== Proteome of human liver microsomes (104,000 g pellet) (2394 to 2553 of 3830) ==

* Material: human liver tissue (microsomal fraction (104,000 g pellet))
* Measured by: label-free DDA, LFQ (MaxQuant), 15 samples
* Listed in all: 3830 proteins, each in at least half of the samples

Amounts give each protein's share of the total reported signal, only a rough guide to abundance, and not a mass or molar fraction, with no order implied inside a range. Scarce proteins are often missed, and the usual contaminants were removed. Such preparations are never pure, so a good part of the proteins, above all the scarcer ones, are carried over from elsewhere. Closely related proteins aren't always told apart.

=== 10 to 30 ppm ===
gene name	protein name	annotated in
AADAT	Kynurenine/alpha-aminoadipate aminotransferase, mitochondrial	mitochondrion
ABCD1	ATP-binding cassette sub-family D member 1	peroxisome and mitochondrion
ABHD10	Palmitoyl-protein thioesterase ABHD10, mitochondrial	mitochondrion
ABHD3	Phospholipase ABHD3	membrane
AGO1	Protein argonaute-1	cytoplasm and p-body
ALG12	Dol-P-Man:Man(7)GlcNAc(2)-PP-Dol alpha-1,6-mannosyltransferase	endoplasmic reticulum
ALG13	UDP-N-acetylglucosamine transferase subunit ALG13	endoplasmic reticulum
ALG3	Dol-P-Man:Man(5)GlcNAc(2)-PP-Dol alpha-1,3-mannosyltransferase	endoplasmic reticulum
ANP32B	Acidic leucine-rich nuclear phosphoprotein 32 family member B	nucleus and cytoplasm
AQP9	Aquaporin-9	cell membrane and basolateral cell membrane
ARHGEF12	Rho guanine nucleotide exchange factor 12	cytoplasm and membrane
ARHGEF26	Rho guanine nucleotide exchange factor 26	cell projection and ruffle
ARMC1	Armadillo repeat-containing protein 1	cytoplasm and mitochondrion
ARMCX3	Armadillo repeat-containing X-linked protein 3	mitochondrion and cytoplasm
BIN1	Myc box-dependent-interacting protein 1	nucleus and cytoplasm
BRK1	Protein BRICK1	cytoplasm and cytoskeleton
BST1	ADP-ribosyl cyclase/cyclic ADP-ribose hydrolase 2	cell membrane
BTN3A3	Butyrophilin subfamily 3 member A3	cell membrane
BUB3	Mitotic checkpoint protein BUB3	nucleus and chromosome
CARS2	Probable cysteine--tRNA ligase, mitochondrial	mitochondrion
CAV2	Caveolin-2	nucleus and cytoplasm
CC2D1A	Coiled-coil and C2 domain-containing protein 1A	cytoplasm and nucleus
CD276	CD276 antigen	membrane
CDV3	Protein CDV3 homolog	cytoplasm
CHCHD2/CHCHD2P9	Coiled-coil-helix-coiled-coil-helix domain-containing protein 2	nucleus and mitochondrion
CNN3	Calponin-3	
CNOT1	CCR4-NOT transcription complex subunit 1	cytoplasm and p-body
COL6A2	Collagen alpha-2(VI) chain	secreted and extracellular space
COMMD1	COMM domain-containing protein 1	nucleus and cytoplasm
COQ3	Ubiquinone biosynthesis O-methyltransferase, mitochondrial	mitochondrion
COTL1	Coactosin-like protein	cytoplasm and cytoskeleton
CPQ	Carboxypeptidase Q	endoplasmic reticulum and Golgi
CYB561D2	Transmembrane reductase CYB561D2	endoplasmic reticulum and cytoplasmic vesicle membrane
DDAH2	Putative hydrolase DDAH2	cytoplasm and mitochondrion
DNAJB12	DnaJ homolog subfamily B member 12	endoplasmic reticulum and nucleus
DNAJC5	DnaJ homolog subfamily C member 5	cytoplasm and cytosol
DOCK2	Dedicator of cytokinesis protein 2	endomembrane system and cytoplasm
DPP3	Dipeptidyl peptidase 3	cytoplasm and cytosol
DPYD	Dihydropyrimidine dehydrogenase [NADP(+)]	cytoplasm
DSTN	Destrin	
DUSP3	Dual specificity protein phosphatase 3	nucleus and cytoplasm
E9PAM4	Phosphatidylinositol 4-kinase type 2	
EDC4	Enhancer of mRNA-decapping protein 4	cytoplasm and p-body
EIF2B1	Translation initiation factor eIF2B subunit alpha	cytoplasm and cytosol
EMC8	ER membrane protein complex subunit 8	endoplasmic reticulum
EMILIN1	EMILIN-1	secreted and extracellular space
ERO1B	ERO1-like protein beta	endoplasmic reticulum
ETHE1	Persulfide dioxygenase ETHE1, mitochondrial	cytoplasm and nucleus
FAM136A	Protein FAM136A	
FAM210A	Protein FAM210A	membrane and mitochondrion
FN3KRP	Ketosamine-3-kinase	
FUS	RNA-binding protein FUS	nucleus
GBA1	Lysosomal acid glucosylceramidase	lysosome
GCHFR	GTP cyclohydrolase 1 feedback regulatory protein	nucleus and cytoplasm
GLT8D1	Glycosyltransferase 8 domain-containing protein 1	membrane
GMPR2	GMP reductase 2	
GNB4	Guanine nucleotide-binding protein subunit beta-4	
GNG10	Guanine nucleotide-binding protein G(I)/G(S)/G(O) subunit gamma-10	cell membrane
GYPA	Glycophorin-A	cell membrane
HACL1	2-hydroxyacyl-CoA lyase 1	peroxisome
HAX1	HCLS1-associated protein X-1	mitochondrion and endoplasmic reticulum
HECTD1	E3 ubiquitin-protein ligase HECTD1	
HIGD2A	HIG1 domain family member 2A, mitochondrial	mitochondrion
HLA-DMB	HLA class II histocompatibility antigen, DM beta chain	late endosome membrane and lysosome
HMGCS1	Hydroxymethylglutaryl-CoA synthase, cytoplasmic	cytoplasm
HNRNPDL	Heterogeneous nuclear ribonucleoprotein D-like	nucleus and cytoplasm
HOGA1	4-hydroxy-2-oxoglutarate aldolase, mitochondrial	mitochondrion
HPRT1	Hypoxanthine-guanine phosphoribosyltransferase	cytoplasm
IGFBP1	Insulin-like growth factor-binding protein 1	secreted
IKBIP	Inhibitor of nuclear factor kappa-B kinase-interacting protein	endoplasmic reticulum
IPO9	Importin-9	cytoplasm and nucleus
JAK1	Tyrosine-protein kinase JAK1	endomembrane system
LIMS1	LIM and senescent cell antigen-like-containing domain protein 1	cell junction and focal adhesion
LIMS2	LIM and senescent cell antigen-like-containing domain protein 2	nucleus and cell junction
LPP	Lipoma-preferred partner	nucleus and cytoplasm
LRRC57	Leucine-rich repeat-containing protein 57	membrane
MARCKSL1	MARCKS-related protein	cytoplasm and cytoskeleton
MARCO	Macrophage receptor MARCO	cell membrane
MAT2A	S-adenosylmethionine synthase isoform type-2	
MEMO1	Protein MEMO1	
MFF	Mitochondrial fission factor	mitochondrion and peroxisome
MIX23	Protein MIX23	
MXRA7	Matrix-remodeling-associated protein 7	membrane
MYO1F	Unconventional myosin-If	
NAP1L4	Nucleosome assembly protein 1-like 4	nucleus and cytoplasm
NDUFA11	NADH dehydrogenase [ubiquinone] 1 alpha subcomplex subunit 11	mitochondrion
NDUFAF2	NADH dehydrogenase [ubiquinone] 1 alpha subcomplex assembly factor 2	mitochondrion
NRP1	Neuropilin-1	secreted and mitochondrion
NTPCR	Cancer-related nucleoside-triphosphatase	
NUDT21	Cleavage and polyadenylation specificity factor subunit 5	nucleus and cytoplasm
OMA1	Metalloendopeptidase OMA1, mitochondrial	mitochondrion
PAFAH2	Platelet-activating factor acetylhydrolase 2, cytoplasmic	cytoplasm and membrane
PCYT1A	Choline-phosphate cytidylyltransferase A	cytoplasm and cytosol
PDXP	Chronophin	cytoplasm and cytosol
PGM2	Phosphopentomutase	cytoplasm and cytosol
PIGO	GPI ethanolamine phosphate transferase 3, catalytic subunit	endoplasmic reticulum
PIK3R4	Phosphoinositide 3-kinase regulatory subunit 4	late endosome and cytoplasmic vesicle
PITHD1	PITH domain-containing protein 1	cytoplasm
PLBD1	Phospholipase B-like 1	lysosome
PLCH1	1-phosphatidylinositol 4,5-bisphosphate phosphodiesterase eta-1	cytoplasm and membrane
PLSCR4	Phospholipid scramblase 4	cell membrane and nucleus
PNPLA7	Patatin-like phospholipase domain-containing protein 7	endoplasmic reticulum and lipid droplet
POGLUT1	Protein O-glucosyltransferase 1	endoplasmic reticulum
PPOX	Protoporphyrinogen oxidase	mitochondrion
PRMT5	Protein arginine N-methyltransferase 5	cytoplasm and nucleus
PTGIS	Prostacyclin synthase	endoplasmic reticulum
PTPN11	Tyrosine-protein phosphatase non-receptor type 11	cytoplasm and nucleus
PXDN	Peroxidasin homolog	secreted and extracellular space
RALGAPA2	Ral GTPase-activating protein subunit alpha-2	cytoplasm
RALGAPB	Ral GTPase-activating protein subunit beta	
RANBP1	Ran-specific GTPase-activating protein	
RBM14	RNA-binding protein 14	nucleus and nucleolus
RBP1	Retinol-binding protein 1	cytoplasm and lipid droplet
RELA	Transcription factor p65	nucleus and cytoplasm
RHOC	Rho-related GTP-binding protein RhoC	cell membrane and cleavage furrow
RILP	Rab-interacting lysosomal protein	late endosome membrane and lysosome
RPA1	Replication protein A 70 kDa DNA-binding subunit	nucleus and pml body
RPL26L1	Ribosomal protein uL24-like	
RTCA	RNA 3'-terminal phosphate cyclase	nucleus and nucleoplasm
S100A12	Protein S100-A12	secreted and cytoplasm
S100A4	Protein S100-A4	secreted and nucleus
SAA1	Serum amyloid A-1 protein	secreted
SBF1	Myotubularin-related protein 5	cytoplasm and perinuclear region
SEH1L	Nucleoporin SEH1	chromosome and centromere
SELENOO	Protein adenylyltransferase SelO, mitochondrial	mitochondrion
SEPHS2	Selenide, water dikinase 2	
SFXN3	Sideroflexin-3	mitochondrion
SGPP1	Sphingosine-1-phosphate phosphatase 1	endoplasmic reticulum and cell membrane
SLC19A3	Thiamine transporter 2	membrane
SLC25A24	Mitochondrial adenyl nucleotide antiporter SLC25A24	mitochondrion
SLC35B2	Adenosine 3'-phospho 5'-phosphosulfate transporter 1	Golgi
SLC39A5	Zinc transporter ZIP5	basolateral cell membrane
SLC7A2	Cationic amino acid transporter 2	cell membrane
SLC9A9	Sodium/hydrogen exchanger 9	late endosome membrane and early endosome membrane
SNRPD1	Small nuclear ribonucleoprotein Sm D1	cytoplasm and cytosol
SRD5A1	3-oxo-5-alpha-steroid 4-dehydrogenase 1	microsome membrane and endoplasmic reticulum
SULT1B1	Sulfotransferase 1B1	cytoplasm
SUSD2	Sushi domain-containing protein 2	cell membrane
SYNE2	Nesprin-2	nucleus and sarcoplasmic reticulum membrane
TBC1D15	TBC1 domain family member 15	cytoplasm
TIMM29	Mitochondrial import inner membrane translocase subunit Tim29	mitochondrion
TMEM208	Transmembrane protein 208	endoplasmic reticulum
TMEM259	Membralin	endoplasmic reticulum
TMEM41A	Transmembrane protein 41A	membrane
TMX3	Protein disulfide-isomerase TMX3	endoplasmic reticulum
TMX4	Thioredoxin-related transmembrane protein 4	nucleus and endoplasmic reticulum
TNS1	Tensin-1	cell surface and cell junction
TOR4A	Torsin-4A	membrane
TPMT	Thiopurine S-methyltransferase	cytoplasm
TRAPPC5	Trafficking protein particle complex subunit 5	Golgi and endoplasmic reticulum
TRAPPC8	Trafficking protein particle complex subunit 8	Golgi
TRIM21	E3 ubiquitin-protein ligase TRIM21	cytoplasm and cytoplasmic vesicle
TSPAN8	Tetraspanin-8	cell membrane
TTLL12	Tubulin--tyrosine ligase-like protein 12	cytoplasm and midbody
UCHL5	Ubiquitin carboxyl-terminal hydrolase isozyme L5	cytoplasm and nucleus
VAV2	Guanine nucleotide exchange factor VAV2	
VMP1	Vacuole membrane protein 1	endoplasmic reticulum and cell membrane
VPS52	Vacuolar protein sorting-associated protein 52 homolog	Golgi and endosome membrane
WDR87	WD repeat-containing protein 87	
WFS1	Wolframin	endoplasmic reticulum and cytoplasmic vesicle